**Effect of raga-1 RNAi on polar metabolites in RSP-6-overexpressing Caenorhabditis elegans L1 larvae**

raga-1 encodes the worm RagA GTPase, which signals amino-acid availability to mTORC1. Knocking it down by RNAi therefore blunts nutrient activation of mTORC1. Here, L1 larvae overexpressing the splicing factor RSP-6 were given raga-1 or empty-vector RNAi bacteria and fed for 4 hours, and whole-animal polar metabolites were measured by HILIC negative-mode mass spectrometry. The question is how much of the metabolic response to mTORC1 loss persists when an mTORC1-regulated splicing factor is held high.

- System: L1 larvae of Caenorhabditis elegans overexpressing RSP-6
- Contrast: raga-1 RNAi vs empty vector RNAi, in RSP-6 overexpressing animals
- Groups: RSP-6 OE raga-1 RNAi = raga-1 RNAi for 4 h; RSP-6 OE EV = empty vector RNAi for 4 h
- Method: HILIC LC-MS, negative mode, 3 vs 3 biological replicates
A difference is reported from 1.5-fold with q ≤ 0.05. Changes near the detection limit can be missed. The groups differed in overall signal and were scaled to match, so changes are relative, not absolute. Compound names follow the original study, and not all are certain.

Of 94 compounds tested, 1 was higher and 8 lower in “RSP-6 OE raga-1 RNAi” than in “RSP-6 OE EV”.

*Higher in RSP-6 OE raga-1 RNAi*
Metabolite	Fold change	Replicates agreeing
N-Formylglycine	3.8x	3/3

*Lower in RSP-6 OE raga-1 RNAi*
Metabolite	Fold change	Replicates agreeing
Glucuronic acid	2.6x	3/3
4-Hydroxyphenyllactic acid	2.1x	3/3
Riboflavin	1.7x	3/3
Phosphocholine	1.7x	3/3
Kynurenine	1.6x	3/3
2-Oxoglutaric acid	1.6x	3/3
3-Hydroxybutyric acid	1.5x	3/3
Hypotaurine	1.5x	3/3

Most changes are decreases, covering riboflavin, kynurenine, 2-oxoglutarate, 3-hydroxybutyrate, phosphocholine and hypotaurine, which touch energy, tryptophan and one-carbon-linked metabolism. Effects are mostly under two-fold apart from N-formylglycine, glucuronic acid and 4-hydroxyphenyllactic acid.